TLN1 (Talin 1) in Macaca mulatta

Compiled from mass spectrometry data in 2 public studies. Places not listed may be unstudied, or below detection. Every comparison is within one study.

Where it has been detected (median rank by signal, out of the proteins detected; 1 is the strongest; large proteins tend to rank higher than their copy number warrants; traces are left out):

• aortic arch | no. 59 of 4800 (1 study)
• carotid artery | no. 92 of 4500 (1 study)
• femoral vein | no. 86 of 3300 (1 study)
• lung | no. 140 of 6200 (1 study)
• cecum | no. 150 of 6500 (1 study)
• femoral artery | no. 110 of 3500 (1 study)
• fallopian tube | no. 150 of 6400 (1 study)
• spleen | no. 160 of 6400 (1 study)
• stomach | no. 170 of 6600 (1 study)
• ileocecum | no. 180 of 5300 (1 study)
• uterus | no. 170 of 4800 (1 study)
• duodenum | no. 260 of 5900 (1 study)
• adrenal gland | no. 330 of 7100 (1 study)
• thymus | no. 340 of 6800 (1 study)
• ovary | no. 320 of 4400 (1 study)
• skin of back | no. 370 of 5300 (1 study)
• kidney | no. 520 of 5900 (1 study)
• thyroid gland | no. 490 of 5000 (1 study)
• facial skin | no. 460 of 3400 (1 study)
• liver | no. 650 of 4900 (1 study)
• pituitary gland | no. 880 of 7200 (1 study)
• pancreas | no. 780 of 5300 (1 study)
• heart | no. 790 of 3300 (1 study)
• entorhinal cortex | no. 740 of 1300 (1 study)
• hippocampus | no. 1800 of 5800 (1 study)
• hypothalamus | no. 1900 of 6100 (1 study)
• superior temporal gyrus | no. 2200 of 6000 (1 study)
• supramarginal gyrus | no. 2200 of 6200 (1 study)
• frontal pole | no. 2200 of 6000 (1 study)

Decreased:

• elderly (23-27 years) vs young adult (7-8 years) — aortic arch of female rhesus macaques — 1.6-fold (n=4)